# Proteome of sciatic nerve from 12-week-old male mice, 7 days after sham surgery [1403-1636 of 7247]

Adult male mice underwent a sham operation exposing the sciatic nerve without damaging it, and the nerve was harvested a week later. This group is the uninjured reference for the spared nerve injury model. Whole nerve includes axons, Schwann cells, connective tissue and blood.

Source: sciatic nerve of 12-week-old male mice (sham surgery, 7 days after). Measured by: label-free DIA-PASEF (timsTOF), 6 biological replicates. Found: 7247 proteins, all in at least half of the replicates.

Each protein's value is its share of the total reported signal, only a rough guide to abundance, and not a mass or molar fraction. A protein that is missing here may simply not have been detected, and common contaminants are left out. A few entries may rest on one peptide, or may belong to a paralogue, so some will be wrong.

| gene | protein | abundance (ppm) |
| --- | --- | --- |
| Eif3i | Eukaryotic translation initiation factor 3 subunit I | 100 |
| Gspt1 | Eukaryotic peptide chain release factor GTP-binding subunit ERF3A | 100 |
| C8b | Complement component C8 beta chain | 100 |
| Plpbp | Pyridoxal phosphate homeostasis protein | 100 |
| Map2k4 | Dual specificity mitogen-activated protein kinase kinase 4 | 100 |
| Get3 | ATPase GET3 | 100 |
| Myo1b | Unconventional myosin-Ib | 100 |
| Vars1 | Valine--tRNA ligase | 100 |
| Atxn2l | Ataxin-2-like protein | 100 |
| Cbx3 | Chromobox protein homolog 3 | 100 |
| Chmp3 | Charged multivesicular body protein 3 | 100 |
| Idi1 | Isopentenyl-diphosphate Delta-isomerase 1 | 100 |
| Mpi | Mannose-6-phosphate isomerase | 100 |
| Ndufs4 | NADH dehydrogenase [ubiquinone] iron-sulfur protein 4, mitochondrial | 100 |
| Ppp1r2 | Protein phosphatase inhibitor 2 | 100 |
| Ctnnal1 | Alpha-catulin | 100 |
| Tln2 | Talin-2 | 100 |
| Eif3f | Eukaryotic translation initiation factor 3 subunit F | 100 |
| Rps6ka1/Rps6ka2/Rps6ka3 | Ribosomal protein S6 kinase alpha-1 | 100 |
| Iars2 | Isoleucine--tRNA ligase, mitochondrial | 100 |
| Myo5a | Unconventional myosin-Va | 100 |
| Bcat1 | Branched-chain-amino-acid aminotransferase, cytosolic | 100 |
| Ppt1 | Palmitoyl-protein thioesterase 1 | 100 |
| Sacm1l | Phosphatidylinositol-3-phosphatase SAC1 | 100 |
| Eif6 | Eukaryotic translation initiation factor 6 | 100 |
| Nedd4l | E3 ubiquitin-protein ligase NEDD4-like | 100 |
| Serpina6 | Corticosteroid-binding globulin | 100 |
| Map1lc3b | Microtubule-associated protein 1 light chain 3 beta | 100 |
| Cab39l | Calcium-binding protein 39-like | 100 |
| Nsun2 | RNA cytosine C(5)-methyltransferase NSUN2 | 100 |
| Ddx6 | Probable ATP-dependent RNA helicase DDX6 | 100 |
| Tmem205 | Transmembrane protein 205 | 100 |
| Plin4 | Perilipin-4 | 100 |
| Elob | Elongin-B | 100 |
| Sarnp | SAP domain-containing ribonucleoprotein | 100 |
| Eif3m | Eukaryotic translation initiation factor 3 subunit M | 100 |
| Ckmt1 | Creatine kinase U-type, mitochondrial | 100 |
| Gamt | Guanidinoacetate N-methyltransferase | 100 |
| Mprip | Myosin phosphatase Rho-interacting protein | 100 |
| Tiprl | TIP41-like protein | 100 |
| Spcs1 | Signal peptidase complex subunit 1 | 99 |
| Hsd17b4 | Peroxisomal multifunctional enzyme type 2 | 99 |
| Nucb2 | Nucleobindin-2 | 99 |
| Ech1 | Delta(3,5)-Delta(2,4)-dienoyl-CoA isomerase, mitochondrial | 99 |
| Magoh/Magohb | Protein mago nashi homolog | 99 |
| RTRAF | RNA transcription, translation and transport factor protein | 99 |
| Ybx3 | Y-box-binding protein 3 | 99 |
| Clec3b | Tetranectin | 99 |
| Ctsa | Lysosomal protective protein | 99 |
| Pdcd5 | Programmed cell death protein 5 | 99 |
| Mras | Ras-related protein M-Ras | 98 |
| Mapre2 | Microtubule-associated protein RP/EB family member 2 | 98 |
| Csrp2 | Cysteine and glycine-rich protein 2 | 98 |
| Iars1 | Isoleucine--tRNA ligase, cytoplasmic | 98 |
| Ugt8 | 2-hydroxyacylsphingosine 1-beta-galactosyltransferase | 98 |
| Acyp1 | Acylphosphatase-1 | 98 |
| Rheb | GTP-binding protein Rheb | 98 |
| Aebp1 | Adipocyte enhancer-binding protein 1 | 98 |
| Cisd1 | CDGSH iron-sulfur domain-containing protein 1 | 98 |
| Acads | Short-chain specific acyl-CoA dehydrogenase, mitochondrial | 98 |
| Asl | Argininosuccinate lyase | 98 |
| Rab6b | Ras-related protein Rab-6B | 97 |
| Atp2b4 | Plasma membrane calcium-transporting ATPase 4 | 97 |
| Tpd52 | Tumor protein D52 | 97 |
| Aak1 | AP2-associated protein kinase 1 | 97 |
| Ndufb11 | NADH dehydrogenase [ubiquinone] 1 beta subcomplex subunit 11, mitochondrial | 97 |
| Abi1 | Abl interactor 1 | 97 |
| Sft2d2 | Vesicle transport protein SFT2B | 97 |
| Ltbp4 | Latent-transforming growth factor beta-binding protein 4 | 97 |
| Gmppb | Mannose-1-phosphate guanylyltransferase catalytic subunit beta | 97 |
| Pdcd10 | Programmed cell death protein 10 | 97 |
| Acot13 | Acyl-coenzyme A thioesterase 13 | 97 |
| Pacs1 | Phosphofurin acidic cluster sorting protein 1 | 96 |
| Ppid | Peptidyl-prolyl cis-trans isomerase D | 96 |
| Ctbp1/Ctbp2 | C-terminal-binding protein 1 | 96 |
| Psmc5 | 26S proteasome regulatory subunit 8 | 96 |
| Fcgrt | IgG receptor FcRn large subunit p51 | 96 |
| Ppfibp1 | Liprin-beta-1 | 96 |
| Klkb1 | Plasma kallikrein | 95 |
| Dpep1 | Dipeptidase 1 | 95 |
| Itpa | Inosine triphosphate pyrophosphatase | 95 |
| Sfxn1 | Sideroflexin-1 | 95 |
| Tjp2 | Tight junction protein 2 | 95 |
| Apoo | MICOS complex subunit Mic26 | 95 |
| Synj1 | Synaptojanin-1 | 95 |
| Mesd | LRP chaperone MESD | 95 |
| Lap3 | Cytosol aminopeptidase | 95 |
| Erlin1/Erlin2 | Erlin-1 | 95 |
| Abce1 | ATP-binding cassette sub-family E member 1 | 95 |
| Cops6 | COP9 signalosome complex subunit 6 | 95 |
| Tmod3 | Tropomodulin-3 | 95 |
| Tap2 | Antigen peptide transporter 2 | 95 |
| Nckap1/Nckap1l | Nck-associated protein 1 | 95 |
| Ssr2 | Translocon-associated protein subunit beta | 95 |
| Pdcd6 | Programmed cell death protein 6 | 94 |
| Slc25a20 | Mitochondrial carnitine/acylcarnitine carrier protein | 94 |
| Prrx1 | Paired mesoderm homeobox protein 1 | 94 |
| Exosc9 | Exosome complex component RRP45 | 94 |
| Gpd1l | Glycerol-3-phosphate dehydrogenase 1-like protein | 94 |
| Ighv1-61/Ighv1-62-3/Ighv1-72 | Ig heavy chain V region 3 | 94 |
| Stt3a | Dolichyl-diphosphooligosaccharide--protein glycosyltransferase subunit STT3A | 94 |
| Naalad2 | N-acetylated-alpha-linked acidic dipeptidase 2 | 94 |
| Gstt1 | Glutathione S-transferase theta-1 | 94 |
| Prnp | Major prion protein | 94 |
| Ndufb9 | NADH dehydrogenase [ubiquinone] 1 beta subcomplex subunit 9 | 94 |
| Dnm3 | Dynamin-3 | 94 |
| Actn3 | Alpha-actinin-3 | 94 |
| Lims1 | LIM and senescent cell antigen-like-containing domain protein 1 | 94 |
| Nploc4 | Nuclear protein localization protein 4 homolog | 94 |
| Sh3glb2 | Endophilin-B2 | 93 |
| Rps27l | Small ribosomal subunit protein eS27-like | 93 |
| Twf1 | Twinfilin-1 | 93 |
| Ptpn11 | Tyrosine-protein phosphatase non-receptor type 11 | 93 |
| Eif3k | Eukaryotic translation initiation factor 3 subunit K | 93 |
| Xpo1 | Exportin-1 | 93 |
| Psmd4 | 26S proteasome non-ATPase regulatory subunit 4 | 93 |
| Qki | KH domain-containing RNA-binding protein QKI | 93 |
| Ca1 | Carbonic anhydrase 1 | 93 |
| Txndc17 | Thioredoxin domain-containing protein 17 | 93 |
| Ank3 | Ankyrin-3 | 93 |
| Myh14 | Myosin-14 | 93 |
| Psmd12 | 26S proteasome non-ATPase regulatory subunit 12 | 93 |
| Etf1 | Eukaryotic peptide chain release factor subunit 1 | 93 |
| Ndufa10 | NADH dehydrogenase [ubiquinone] 1 alpha subcomplex subunit 10, mitochondrial | 93 |
| Tinagl1 | Tubulointerstitial nephritis antigen-like | 93 |
| Trnt1 | CCA tRNA nucleotidyltransferase 1, mitochondrial | 93 |
| Ralb | Ras-related protein Ral-B | 92 |
| Dnajc8 | DnaJ homolog subfamily C member 8 | 92 |
| Abat | 4-aminobutyrate aminotransferase, mitochondrial | 92 |
| Scfd1 | Sec1 family domain-containing protein 1 | 92 |
| Chl1 | Neural cell adhesion molecule L1-like protein | 92 |
| Tpd52l2 | Tumor protein D54 | 92 |
| Cpt2 | Carnitine O-palmitoyltransferase 2, mitochondrial | 92 |
| Sccpdh | Saccharopine dehydrogenase-like oxidoreductase | 92 |
| Ctps2 | CTP synthase 2 | 92 |
| Mcts1 | Malignant T-cell-amplified sequence 1 | 92 |
| Mob1a/Mob1b | MOB kinase activator 1A | 92 |
| Cd63 | CD63 antigen | 92 |
| Dazap1 | DAZ-associated protein 1 | 92 |
| Nnt | NAD(P) transhydrogenase, mitochondrial | 92 |
| Hnrnpll | Heterogeneous nuclear ribonucleoprotein L-like | 92 |
| Nsdhl | Sterol-4-alpha-carboxylate 3-dehydrogenase, decarboxylating | 91 |
| Amph/Bin1/Bin2 | Amphiphysin | 91 |
| Camk2g | Calcium/calmodulin-dependent protein kinase type II subunit gamma | 91 |
| Chordc1 | Cysteine and histidine-rich domain-containing protein 1 | 91 |
| Tns3 | Tensin-3 | 91 |
| Scpep1 | Retinoid-inducible serine carboxypeptidase | 91 |
| Mup2 | Major urinary protein 2 | 91 |
| Rab21 | Ras-related protein Rab-21 | 91 |
| Psmc6 | 26S proteasome regulatory subunit 10B | 91 |
| Psma2 | Proteasome subunit alpha type-2 | 91 |
| Adprh | ADP-ribosylhydrolase ARH1 | 91 |
| Eif4a2 | Eukaryotic initiation factor 4A-II | 90 |
| Rps29 | Small ribosomal subunit protein uS14 | 90 |
| Mpp1 | 55 kDa erythrocyte membrane protein | 90 |
| Uap1l1 | UDP-N-acetylhexosamine pyrophosphorylase-like protein 1 | 90 |
| Poldip3 | Polymerase delta-interacting protein 3 | 90 |
| Gatm | Glycine amidinotransferase, mitochondrial | 90 |
| Acss2 | Acetyl-coenzyme A synthetase, cytoplasmic | 90 |
| Dmtn | Dematin | 90 |
| Rer1 | Protein RER1 | 90 |
| Plekhb1 | Pleckstrin homology domain-containing family B member 1 | 90 |
| Bax | Apoptosis regulator BAX | 90 |
| Gmps | GMP synthase [glutamine-hydrolyzing] | 90 |
| Pld3 | 5'-3' exonuclease PLD3 | 90 |
| Gltp | Glycolipid transfer protein | 90 |
| Fmo1 | Flavin-containing monooxygenase 1 | 90 |
| Atl3 | Atlastin-3 | 90 |
| Pls1/Pls3 | Plastin-1 | 89 |
| Kpna3 | Importin subunit alpha-4 | 89 |
| Lrpap1 | Alpha-2-macroglobulin receptor-associated protein | 89 |
| Cul1 | Cullin-1 | 89 |
| Mme | Neprilysin | 89 |
| Eif3h | Eukaryotic translation initiation factor 3 subunit H | 89 |
| Cfi | Complement factor I | 88 |
| Fermt3 | Fermitin family homolog 3 | 88 |
| Arap1 | Arf-GAP with Rho-GAP domain, ANK repeat and PH domain-containing protein 1 | 88 |
| Rwdd1 | RWD domain-containing protein 1 | 88 |
| Aldoc | Fructose-bisphosphate aldolase C | 88 |
| Ufc1 | Ubiquitin-fold modifier-conjugating enzyme 1 | 88 |
| Txndc12 | Thioredoxin domain-containing protein 12 | 88 |
| Ptgr2 | Prostaglandin reductase 2 | 88 |
| Ube2k | Ubiquitin-conjugating enzyme E2 K | 87 |
| Plcb3 | 1-phosphatidylinositol 4,5-bisphosphate phosphodiesterase beta-3 | 87 |
| Hcls1 | Hematopoietic lineage cell-specific protein | 87 |
| Psip1 | PC4 and SFRS1-interacting protein | 87 |
| Plscr3 | Phospholipid scramblase 3 | 87 |
| Tpp1 | Tripeptidyl-peptidase 1 | 87 |
| Plaat3 | Phospholipase A and acyltransferase 3 | 87 |
| Fnbp1 | Formin-binding protein 1 | 87 |
| Mcpt3 | Mast cell protease 3 | 87 |
| Necap1 | Adaptin ear-binding coat-associated protein 1 | 87 |
| Eif3b | Eukaryotic translation initiation factor 3 subunit B | 87 |
| Tra2b | Transformer-2 protein homolog beta | 87 |
| Khsrp | Far upstream element-binding protein 2 | 86 |
| Nfia/Nfib/Nfic/… | Nuclear factor 1 A-type | 86 |
| Banf1 | Barrier-to-autointegration factor | 86 |
| Apex1 | DNA repair nuclease/redox regulator APEX1 | 86 |
| Cd200 | OX-2 membrane glycoprotein | 86 |
| Gnpda2 | Glucosamine-6-phosphate deaminase 2 | 86 |
| Smap1 | Stromal membrane-associated protein 1 | 86 |
| Gabarapl2 | Gamma-aminobutyric acid receptor-associated protein-like 2 | 86 |
| Ctnna3 | Catenin alpha-3 | 86 |
| Slc27a1 | Long-chain fatty acid transport protein 1 | 86 |
| Prxl2b | Prostamide/prostaglandin F synthase | 86 |
| Akr1b7/Akr1b8 | Aldo-keto reductase family 1 member B7 | 86 |
| Vps26b | Vacuolar protein sorting-associated protein 26B | 86 |
| Prpf19 | Pre-mRNA-processing factor 19 | 86 |
| Src | Proto-oncogene tyrosine-protein kinase Src | 86 |
| Erh | Enhancer of rudimentary homolog | 86 |
| Gsr | Glutathione reductase, mitochondrial | 85 |
| Mfap2 | Microfibrillar-associated protein 2 | 85 |
| Rars1 | Arginine--tRNA ligase, cytoplasmic | 85 |
| Tpp2 | Tripeptidyl-peptidase 2 | 85 |
| Tom1l2 | TOM1-like protein 2 | 85 |
| Ppp1r18 | Phostensin | 85 |
| Wdr5 | WD repeat-containing protein 5 | 85 |
| Sh3gl2 | Endophilin-A1 | 85 |
| Gulp1 | PTB domain-containing engulfment adapter protein 1 | 85 |
| Glg1 | Golgi apparatus protein 1 | 85 |
| Galk1 | Galactokinase | 85 |
| Cygb | Cytoglobin | 85 |
| Crkl | Crk-like protein | 85 |
| Pcyox1 | Prenylcysteine oxidase 1 | 85 |
| Degs1 | Sphingolipid delta(4)-desaturase DES1 | 85 |
| Hibch | 3-hydroxyisobutyryl-CoA hydrolase, mitochondrial | 85 |
| Hacd3 | Very-long-chain (3R)-3-hydroxyacyl-CoA dehydratase 3 | 85 |
| Rcc1 | Regulator of chromosome condensation | 85 |
| Exoc7 | Exocyst complex component 7 | 85 |
| Itgb2 | Integrin beta-2 | 85 |
| Ppm1f | Protein phosphatase 1F | 84 |
| Srprb | Signal recognition particle receptor subunit beta | 84 |
| Wipi2 | WD repeat domain phosphoinositide-interacting protein 2 | 84 |
| S100a9 | Protein S100-A9 | 84 |